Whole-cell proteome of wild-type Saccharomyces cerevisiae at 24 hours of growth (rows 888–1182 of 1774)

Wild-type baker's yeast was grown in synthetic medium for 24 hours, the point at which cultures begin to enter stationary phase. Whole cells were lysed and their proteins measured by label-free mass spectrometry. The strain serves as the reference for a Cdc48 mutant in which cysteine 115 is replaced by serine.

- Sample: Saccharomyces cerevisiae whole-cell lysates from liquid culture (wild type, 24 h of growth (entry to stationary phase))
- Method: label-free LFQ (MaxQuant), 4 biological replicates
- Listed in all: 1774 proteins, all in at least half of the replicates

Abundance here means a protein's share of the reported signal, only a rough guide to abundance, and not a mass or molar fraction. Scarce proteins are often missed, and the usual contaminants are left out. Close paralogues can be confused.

Mitochondrial inner membrane m-AAA protease component YTA12 (YTA12): 61 ppm; Protein STU2 (STU2): 61 ppm, seen in 3 of 4; Cytochrome c oxidase subunit 6, mitochondrial (COX6): 61 ppm; ATP-dependent RNA helicase DBP3 (DBP3): 60 ppm; Mitochondrial escape protein 2 (YME2): 60 ppm; Protein CBP3, mitochondrial (CBP3): 60 ppm, seen in 3 of 4; Alpha-1,2-mannosyltransferase ALG9 (ALG9): 60 ppm; 1,3-beta-glucanosyltransferase GAS5 (GAS5): 59 ppm; Sideroflexin FSF1 (FSF1): 59 ppm; ADP-ribosylation factor guanine nucleotide-exchange factor SEC7 (SEC7): 59 ppm.
Nuclear GTP-binding protein NUG1 (NUG1): 59 ppm; Altered inheritance of mitochondria protein 19, mitochondrial (AIM19): 59 ppm; Orotate phosphoribosyltransferase 1 (URA5): 59 ppm, seen in 3 of 4; Large ribosomal subunit protein bL33m (MRPL39): 59 ppm, seen in 3 of 4; 6-phosphogluconolactonase 3 (SOL3): 59 ppm; NAD-dependent malic enzyme, mitochondrial (MAE1): 59 ppm; Nucleolar protein NET1 (NET1): 58 ppm; Ubiquitin thioesterase OTU1 (OTU1): 58 ppm, seen in 3 of 4; ATF/CREB activator 2 (CST6): 58 ppm, seen in 3 of 4; Exosome complex component RRP43 (RRP43): 58 ppm, seen in 3 of 4.
Trans-aconitate 3-methyltransferase (TMT1): 58 ppm; Glutathione S-transferase 1 (GTT1): 58 ppm; Endoplasmic oxidoreductin-1 (ERO1): 57 ppm, seen in 3 of 4; Serine palmitoyltransferase 1 (LCB1): 57 ppm; Chitin biosynthesis protein CHS5 (CHS5): 57 ppm; Eukaryotic translation initiation factor 4E (CDC33): 57 ppm, seen in 3 of 4; Protein ROD1 (ROD1): 57 ppm, seen in 3 of 4; Protein HGH1 (HGH1): 57 ppm; C-22 sterol desaturase ERG5 (ERG5): 57 ppm, seen in 3 of 4; Nucleolar protein 12 (NOP12): 57 ppm, seen in 3 of 4.
Protein MLP1 (MLP1): 57 ppm; Signal recognition particle subunit SRP14 (SRP14): 57 ppm; Long-chain-fatty-acid--CoA ligase 3 (FAA3): 56 ppm; Large ribosomal subunit protein uL15m (MRPL10): 56 ppm; Large ribosomal subunit protein eL39 (RPL39): 56 ppm, seen in 2 of 4; Putative zinc metalloproteinase YIL108W (YIL108W): 56 ppm; Proteasome chaperone 1 (PBA1): 56 ppm; Glycerol-3-phosphate O-acyltransferase 2 (GPT2): 56 ppm, seen in 3 of 4; Glycylpeptide N-tetradecanoyltransferase (NMT1): 56 ppm; Ceramide-binding protein SVF1 (SVF1): 56 ppm, seen in 3 of 4.
Putative carboxymethylenebutenolidase (YDL086W): 55 ppm, seen in 3 of 4; Ribokinase (RBK1): 55 ppm; Actin-related protein 2/3 complex subunit 3 (ARC18): 55 ppm; 4-hydroxy-4-methyl-2-oxoglutarate aldolase (YER010C): 55 ppm; Intermembrane lipid transfer protein VPS13 (VPS13): 55 ppm; DNA replication licensing factor MCM3 (MCM3): 55 ppm; Coatomer subunit delta (RET2): 55 ppm; Omega-amidase NIT3 (NIT3): 55 ppm; Phosphate system positive regulatory protein PHO81 (PHO81): 55 ppm; Dihydroorotase (URA4): 55 ppm.
Uncharacterized protein YLR179C (YLR179C): 55 ppm; Replication factor A protein 2 (RFA2): 55 ppm, seen in 3 of 4; Dolichyl-phosphate-mannose--protein mannosyltransferase 1 (PMT1): 55 ppm, seen in 3 of 4; Sulfate adenylyltransferase (MET3): 55 ppm, seen in 3 of 4; Pre-mRNA-splicing factor CEF1 (CEF1): 55 ppm, seen in 3 of 4; Alpha-ketoglutarate dehydrogenase subunit 4, mitochondrial (YMR31): 54 ppm; Casein kinase I homolog 1 (YCK1): 54 ppm; Pyruvate decarboxylase isozyme 2 (PDC5): 54 ppm; Minichromosome maintenance protein 5 (MCM5): 54 ppm; Reduced viability upon starvation protein 161 (RVS161): 54 ppm, seen in 3 of 4.
Proteasome subunit beta type-1 (PRE3): 54 ppm, seen in 3 of 4; Protein BZZ1 (BZZ1): 54 ppm; Probable proteasome subunit alpha type-7 (PRE10): 54 ppm; Alpha-1,2-mannosyltransferase MNN2 (MNN2): 54 ppm; Inclusion body clearance protein IML2 (IML2): 54 ppm; Eisosome protein SEG1 (SEG1): 54 ppm; Cytoplasmic export protein 1 (CEX1): 53 ppm; Nucleoporin NUP145 (NUP145): 53 ppm; Ubiquitin domain-containing protein DSK2 (DSK2): 53 ppm, seen in 3 of 4; Nuclear localization sequence-binding protein (NSR1): 53 ppm.
Chromatin structure-remodeling complex protein RSC3 (RSC3): 53 ppm; U3 small nucleolar RNA-associated protein 8 (UTP8): 53 ppm, seen in 3 of 4; Aspartate aminotransferase, mitochondrial (AAT1): 53 ppm; Protein phosphatase 2C homolog 7, mitochondrial (PTC7): 53 ppm, seen in 3 of 4; Cell division control protein 10 (CDC10): 52 ppm, seen in 3 of 4; U3 small nucleolar RNA-associated protein 18 (UTP18): 52 ppm; 2-hydroxyacyl-CoA lyase (PXP1): 52 ppm; Factor arrest protein 8 (FAR8): 52 ppm; Bromodomain-containing factor 1 (BDF1): 52 ppm, seen in 3 of 4; Methylenetetrahydrofolate dehydrogenase [NAD(+)] (MTD1): 52 ppm.
Homoaconitase, mitochondrial (LYS4): 52 ppm; Protein CAJ1 (CAJ1): 52 ppm; Phosphatidylinositol transfer protein CSR1 (CSR1): 51 ppm; Cysteine desulfurase, mitochondrial (NFS1): 51 ppm, seen in 3 of 4; Pro-apoptotic serine protease NMA111 (NMA111): 51 ppm; Probable di- and tripeptidase DUG2 (DUG2): 51 ppm; Cruciform DNA-recognizing protein 1 (CRP1): 51 ppm, seen in 3 of 4; Very-long-chain 3-oxoacyl-CoA reductase (IFA38): 51 ppm; Iron transport multicopper oxidase FET5 (FET5): 50 ppm, seen in 3 of 4; Calcium/calmodulin-dependent protein kinase I (CMK1): 50 ppm, seen in 3 of 4.
Triacylglycerol lipase 4 (TGL4): 50 ppm, seen in 3 of 4; CDP-diacylglycerol--serine O-phosphatidyltransferase (CHO1): 50 ppm, seen in 3 of 4; T-complex protein 1 subunit zeta (CCT6): 50 ppm; SED5-binding protein 2 (SFB2): 49 ppm; Tubulin alpha-3 chain (TUB3): 49 ppm; High mobility group protein 1 (HMO1): 49 ppm, seen in 3 of 4; 6-phosphofructo-2-kinase 1 (PFK26): 49 ppm; Nucleoporin NUP159 (NUP159): 49 ppm; ATP-dependent RNA helicase DBP2 (DBP2): 49 ppm; Protein PSP2 (PSP2): 49 ppm.
Replication factor C subunit 1 (RFC1): 49 ppm; AP-1 complex subunit beta-1 (APL2): 49 ppm, seen in 3 of 4; 3-hydroxyanthranilate 3,4-dioxygenase (BNA1): 48 ppm, seen in 3 of 4; PX domain-containing protein LEC1 (LEC1): 48 ppm, seen in 3 of 4; Vacuolar protein-sorting-associated protein 46 (DID2): 48 ppm, seen in 3 of 4; Thymidylate synthase (CDC21): 48 ppm, seen in 3 of 4; Vacuolar protein sorting-associated protein 45 (VPS45): 48 ppm; Ubiquitin carboxyl-terminal hydrolase 1 (UBP1): 48 ppm, seen in 3 of 4; [PSI+] inducibility protein 3 (PIN3): 47 ppm; Amino-acid acetyltransferase, mitochondrial (ARG2): 47 ppm, seen in 3 of 4.
Lysophosphatidic acid:oleoyl-CoA acyltransferase 1 (LOA1): 47 ppm, seen in 3 of 4; Large subunit GTPase 1 (LSG1): 47 ppm, seen in 3 of 4; Uncharacterized RNA-binding protein YGR250C (YGR250C): 47 ppm; AP-3 complex subunit delta (APL5): 47 ppm; Probable pseudouridine-5'-phosphatase YKL033W-A (YKL033W-A): 47 ppm; SAGA complex/transcription factor TFIID complex subunit TAF12 (TAF12): 47 ppm; Putative uncharacterized oxidoreductase YGL039W (YGL039W): 47 ppm; Cyclin-dependent protein kinase PHO85 (PHO85): 47 ppm, seen in 3 of 4; Reticulon-like protein 2 (RTN2): 46 ppm; ADP-ribosylation factor-binding protein GGA1 (GGA1): 46 ppm.
NifU-like protein, mitochondrial (NFU1): 46 ppm; Small ribosomal subunit protein uS8m (MRPS8): 46 ppm, seen in 3 of 4; NAD-capped RNA hydrolase NPY1 (NPY1): 46 ppm; Mitochondrial outer membrane protein OM14 (OM14): 46 ppm, seen in 2 of 4; D-serine dehydratase (DSD1): 46 ppm; GTP-binding protein RHO3 (RHO3): 46 ppm, seen in 3 of 4; Sphingosine-1-phosphate lyase (DPL1): 46 ppm; Protein TRI1 (TRI1): 45 ppm, seen in 3 of 4; Retrograde regulation protein 2 (RTG2): 45 ppm; Chromatin modification-related protein EAF3 (EAF3): 45 ppm.
PMA1 stabilization in the Golgi protein 1 (PSG1): 45 ppm, seen in 3 of 4; Ubiquitin-like protein SMT3 (SMT3): 45 ppm, seen in 3 of 4; Phosphatidylethanolamine N-methyltransferase (CHO2): 45 ppm, seen in 3 of 4; ER membrane protein complex subunit 4 (EMC4): 45 ppm; Large ribosomal subunit protein P1A (RPP1A): 45 ppm, seen in 3 of 4; Uncharacterized protein YNL011C (YNL011C): 45 ppm, seen in 3 of 4; Mitochondrial import receptor subunit TOM22 (TOM22): 44 ppm, seen in 3 of 4; ER-localized J domain-containing protein 5 (ERJ5): 44 ppm; Ras-related protein SEC4 (SEC4): 44 ppm; Resistance to glucose repression protein 1 (REG1): 44 ppm.
DnaJ homolog 1, mitochondrial (MDJ1): 44 ppm, seen in 3 of 4; Synaptobrevin homolog YKT6 (YKT6): 44 ppm; Proteasome subunit beta type-2 (PUP1): 43 ppm, seen in 3 of 4; Uncharacterized protein YGR017W (YGR017W): 43 ppm; Serine/threonine-protein kinase HRK1 (HRK1): 43 ppm; DNA-binding protein RAP1 (RAP1): 43 ppm, seen in 2 of 4; Protein kinase MCK1 (MCK1): 43 ppm; Acetyl-coenzyme A synthetase 1 (ACS1): 43 ppm, seen in 3 of 4; 2-dehydropantoate 2-reductase (PAN5): 43 ppm; Uncharacterized oxidoreductase YNL181W (PBR1): 42 ppm, seen in 3 of 4.
Large ribosomal subunit protein eL6A (RPL6A): 42 ppm, seen in 3 of 4; Translation machinery-associated protein 17 (TMA17): 42 ppm, seen in 3 of 4; Protein phosphatase 2C homolog 2 (PTC2): 42 ppm; Uncharacterized protein YMR196W (YMR196W): 42 ppm; Indoleamine 2,3-dioxygenase (BNA2): 42 ppm, seen in 3 of 4; Chromo domain-containing protein 1 (CHD1): 42 ppm, seen in 3 of 4; F-actin-capping protein subunit beta (CAP2): 42 ppm; NADP-specific glutamate dehydrogenase 2 (GDH3): 42 ppm; V-type proton ATPase subunit a, vacuolar isoform (VPH1): 42 ppm; Probable 2-methylcitrate dehydratase (PDH1): 41 ppm.
Ribose-phosphate pyrophosphokinase 4 (PRS4): 41 ppm, seen in 3 of 4; Signal recognition particle receptor subunit alpha homolog (SRP101): 41 ppm, seen in 3 of 4; D-lactate dehydrogenase [cytochrome] 1, mitochondrial (DLD1): 41 ppm; Eukaryotic initiation factor 4F subunit p150 (TIF4631): 41 ppm; 26S proteasome regulatory subunit 8 homolog (RPT6): 41 ppm, seen in 3 of 4; Pantoate--beta-alanine ligase (PAN6): 40 ppm; Regulator of calcineurin 2 (RCN2): 40 ppm, seen in 3 of 4; Protein BFR2 (BFR2): 40 ppm, seen in 3 of 4; DNA damage tolerance protein RHC31 (AOS1): 40 ppm, seen in 2 of 4; Ubiquitin carboxyl-terminal hydrolase 3 (UBP3): 40 ppm.
Protein JSN1 (JSN1): 40 ppm; Probable 26S proteasome regulatory subunit p28 (NAS6): 40 ppm; Nucleolar GTP-binding protein 2 (NOG2): 40 ppm; Eukaryotic translation initiation factor eIF-1 (SUI1): 40 ppm, seen in 3 of 4; Mitochondrial import inner membrane translocase subunit TIM54 (TIM54): 39 ppm, seen in 3 of 4; 3,4-dihydroxy-2-butanone 4-phosphate synthase (RIB3): 39 ppm, seen in 3 of 4; RNA-binding protein SGN1 (SGN1): 39 ppm, seen in 3 of 4; Guanosine-diphosphatase (GDA1): 39 ppm, seen in 3 of 4; ATP synthase subunit e, mitochondrial (TIM11): 39 ppm, seen in 3 of 4; Glutathione synthetase GSH2 (GSH2): 39 ppm.
DNA replication licensing factor MCM7 (MCM7): 39 ppm; Glycerol-3-phosphate dehydrogenase, mitochondrial (GUT2): 39 ppm, seen in 3 of 4; Protein FMP52, mitochondrial (FMP52): 39 ppm; Adenylate cyclase (CYR1): 39 ppm; mRNA-binding protein PUF2 (PUF2): 38 ppm, seen in 3 of 4; Polyamine N-acetyltransferase 1 (PAA1): 38 ppm; Cell wall protein CWP1 (CWP1): 38 ppm, seen in 3 of 4; Uncharacterized protein YGR111W (YGR111W): 38 ppm; Uncharacterized mitochondrial membrane protein FMP10 (FMP10): 38 ppm; Kynurenine 3-monooxygenase (BNA4): 38 ppm.
Mitochondrial pyrimidine nucleotide transporter RIM2 (RIM2): 38 ppm; Pescadillo homolog (NOP7): 38 ppm, seen in 3 of 4; Ornithine carbamoyltransferase (ARG3): 38 ppm, seen in 3 of 4; Tropomyosin-1 (TPM1): 38 ppm, seen in 3 of 4; Proteasome-interacting protein CIC1 (CIC1): 38 ppm, seen in 3 of 4; Ferulic acid decarboxylase 1 (FDC1): 38 ppm; Serine/threonine-protein kinase RCK2 (RCK2): 37 ppm, seen in 3 of 4; AMP deaminase (AMD1): 37 ppm; Protein PAM1 (PAM1): 37 ppm, seen in 3 of 4; Styryl dye vacuolar localization protein 3 (SVL3): 37 ppm.
Putative aldehyde dehydrogenase-like protein YHR039C (MSC7): 37 ppm; Folylpolyglutamate synthase (MET7): 37 ppm; ATP-dependent RNA helicase DBP9 (DBP9): 37 ppm; Protein DOA1 (DOA1): 37 ppm; Superoxide dismutase 1 copper chaperone (CCS1): 37 ppm, seen in 3 of 4; Peroxiredoxin DOT5 (DOT5): 37 ppm; GSY2-interacting protein PIG2 (PIG2): 36 ppm; Probable transcriptional regulatory protein HAH1 (YGR021W): 36 ppm, seen in 3 of 4; Killer toxin-resistance protein 5 (KRE5): 36 ppm; mRNA 3'-end-processing protein RNA14 (RNA14): 36 ppm.
Ubiquitin-activating enzyme E1-like (UBA2): 36 ppm; Periodic tryptophan protein 1 (PWP1): 36 ppm, seen in 2 of 4; 3-oxoacyl-[acyl-carrier-protein] reductase (OAR1): 36 ppm, seen in 3 of 4; Replication factor C subunit 4 (RFC4): 36 ppm, seen in 3 of 4; Essential for maintenance of the cell wall protein 1 (EMW1): 36 ppm; U3 small nucleolar RNA-associated protein 9 (UTP9): 36 ppm, seen in 3 of 4; Guanylate kinase (GUK1): 36 ppm; Glycine dehydrogenase (decarboxylating), mitochondrial (GCV2): 36 ppm; Negative regulator of sporulation PMD1 (PMD1): 36 ppm, seen in 3 of 4; E3 ubiquitin-protein ligase HEL2 (HEL2): 36 ppm.
Phosphatidylinositol transfer protein PDR16 (PDR16): 36 ppm, seen in 3 of 4; RNA polymerase-associated protein RTF1 (RTF1): 36 ppm, seen in 3 of 4; U3 small nucleolar RNA-associated protein 4 (UTP4): 35 ppm; Uncharacterized protein YER152C (YER152C): 35 ppm, seen in 3 of 4; Spermidine synthase SPE3 (SPE3): 35 ppm, seen in 3 of 4; Vacuolar basic amino acid transporter VSB1 (VSB1): 35 ppm, seen in 3 of 4; Uncharacterized protein YJL133C-A (YJL133C-A): 35 ppm, seen in 3 of 4; Prolyl 3,4-dihydroxylase TPA1 (TPA1): 35 ppm; Suppressor of kinetochore protein 1 (SKP1): 35 ppm, seen in 3 of 4; Large ribosomal subunit protein uL11m (MRPL19): 35 ppm.
Tricalbin-2 (TCB2): 35 ppm; Myosin-4 (MYO4): 34 ppm, seen in 3 of 4; Type 2A phosphatase activator TIP41 (TIP41): 34 ppm; Mitochondrial GTP/GDP carrier protein 1 (GGC1): 34 ppm, seen in 3 of 4; Peroxiredoxin TSA2 (TSA2): 34 ppm, seen in 3 of 4; Fructose-2,6-bisphosphatase (FBP26): 34 ppm, seen in 3 of 4; Sorting assembly machinery 50 kDa subunit (SAM50): 34 ppm, seen in 3 of 4; Uncharacterized ABC transporter ATP-binding protein YDR061W (YDR061W): 34 ppm; Coatomer subunit epsilon (SEC28): 34 ppm, seen in 3 of 4; Ribosome assembly protein 1 (RIA1): 34 ppm.
Probable metalloprotease ARX1 (ARX1): 34 ppm, seen in 3 of 4; Verprolin (VRP1): 34 ppm, seen in 3 of 4; Regulator of the glycerol channel 1 (RGC1): 34 ppm; Ribosomal lysine N-methyltransferase 4 (RKM4): 34 ppm; Pre-mRNA-splicing factor ATP-dependent RNA helicase PRP43 (PRP43): 34 ppm; Ribonucleoside-diphosphate reductase large chain 1 (RNR1): 34 ppm; NPC intracellular sterol transporter 1-related protein 1 (NCR1): 33 ppm, seen in 3 of 4; Ubiquitin-binding protein CUE5 (CUE5): 33 ppm; Protein SCO2, mitochondrial (SCO2): 33 ppm, seen in 2 of 4; Polyamine oxidase FMS1 (FMS1): 33 ppm, seen in 3 of 4.
Presequence protease, mitochondrial (CYM1): 33 ppm; Nucleoporin NUP157 (NUP157): 33 ppm, seen in 3 of 4; Heme A synthase COX15 (COX15): 33 ppm, seen in 2 of 4; Nuclear polyadenylated RNA-binding protein NAB2 (NAB2): 33 ppm, seen in 2 of 4; Nucleoporin NUP1 (NUP1): 33 ppm; Importin beta SMX1 (SXM1): 33 ppm, seen in 3 of 4; ATP-dependent RNA helicase DBP10 (DBP10): 33 ppm; GTPase-activating protein GYP2 (MDR1): 33 ppm; Mitochondrial 2-oxodicarboxylate carrier 2 (ODC2): 32 ppm, seen in 3 of 4; Phosphatidylinositol 4,5-bisphosphate 5-phosphatase INP54 (INP54): 32 ppm, seen in 3 of 4.
Enhancer of mRNA-decapping protein 3 (EDC3): 32 ppm; 1-(5-phosphoribosyl)-5-[(5-phosphoribosylamino)methylideneamino] imidazole-4-carboxamide isomerase (HIS6): 32 ppm, seen in 3 of 4; Nucleoporin NUP116/NSP116 (NUP116): 32 ppm; Glutaredoxin-1 (GRX1): 32 ppm, seen in 2 of 4; Pyridoxamine 5'-phosphate oxidase homolog (YPR172W): 32 ppm, seen in 3 of 4; Ribosome biogenesis protein MAK21 (MAK21): 32 ppm; Cytochrome c isoform 1 (CYC1): 32 ppm, seen in 2 of 4; SAGA complex/transcription factor TFIID complex subunit TAF5 (TAF5): 32 ppm, seen in 2 of 4; 5-aminolevulinate synthase, mitochondrial (HEM1): 32 ppm, seen in 3 of 4; Pre-mRNA-splicing factor SNU114 (SNU114): 32 ppm.
Growth regulation protein (WHI2): 32 ppm, seen in 3 of 4; Protein SAP1 (SAP1): 32 ppm, seen in 3 of 4; Prefoldin subunit 5 (GIM5): 32 ppm, seen in 2 of 4; Protein EMP47 (EMP47): 32 ppm; SIT4-associating protein SAP190 (SAP190): 31 ppm, seen in 3 of 4; MAP kinase kinase PBS2 (PBS2): 31 ppm, seen in 3 of 4; CDP-diacylglycerol--inositol 3-phosphatidyltransferase (PIS1): 31 ppm, seen in 3 of 4; Nuclear protein STH1/NPS1 (STH1): 31 ppm; Fumarate reductase 2 (OSM1): 31 ppm; mRNA cleavage and polyadenylation factor CLP1 (CLP1): 31 ppm.
S-adenosylmethionine synthase 1 (SAM1): 31 ppm, seen in 3 of 4; Bud emergence protein 1 (BEM1): 31 ppm, seen in 3 of 4; Protein SMY2 (SMY2): 31 ppm, seen in 3 of 4; Tyrosine--tRNA ligase, mitochondrial (MSY1): 30 ppm, seen in 3 of 4; Thioredoxin reductase 2, mitochondrial (TRR2): 30 ppm, seen in 2 of 4; V-type proton ATPase subunit G (VMA10): 30 ppm, seen in 3 of 4; Proliferating cell nuclear antigen (POL30): 30 ppm; Protease B inhibitor 2 (PBI2): 30 ppm, seen in 2 of 4; Mitochondrial import inner membrane translocase subunit TIM50 (TIM50): 30 ppm; Epsin-1 (ENT1): 30 ppm, seen in 2 of 4.
Serine/threonine-protein kinase CAK1 (CAK1): 30 ppm, seen in 3 of 4; Protein BCP1 (BCP1): 30 ppm; 26S proteasome regulatory subunit RPN10 (RPN10): 30 ppm, seen in 3 of 4; THO complex subunit 2 (THO2): 30 ppm, seen in 3 of 4; Methionine aminopeptidase 2 (MAP2): 30 ppm.